USP8, Ubiquitin specific peptidase 8, Bos taurus

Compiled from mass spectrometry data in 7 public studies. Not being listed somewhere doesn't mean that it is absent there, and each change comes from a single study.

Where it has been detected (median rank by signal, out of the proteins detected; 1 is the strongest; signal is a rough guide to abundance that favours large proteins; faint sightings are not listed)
* arcuate nucleus: no. 1300 of 4300 (1 study)
* granulosa cells: no. 1600 of 4100 (1 study)
* MDBK cells: no. 1500 of 3100 (1 study)
* MDBK cells (Bos taurus with Caprine alphaherpesvirus 1): no. 1600 of 3100 (1 study)
* anterior pituitary: no. 1900 of 3800 (1 study)
* myoblasts: no. 2100 of 4800 (1 study)
* testis: no. 2700 of 4400 (1 study)
* kidney: no. 3400 of 5200 (1 study)

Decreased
* primary bovine myoblast lines derived from skeletal muscle and expanded in culture; conventional differentiation medium vs undifferentiated myoblasts in myoblast medium: 1.4× (n=2)